== fi16e01, Uncharacterized protein LOC327541, Danio rerio ==

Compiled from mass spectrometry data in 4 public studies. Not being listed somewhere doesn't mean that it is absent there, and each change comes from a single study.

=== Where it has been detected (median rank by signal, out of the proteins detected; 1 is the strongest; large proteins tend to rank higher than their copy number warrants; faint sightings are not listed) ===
• larval trunk; #820 of 5700 (1 study)
• embryo; #640 of 2700 (2 studies, 540 to 730)
• larva; #2000 of 6000 (1 study)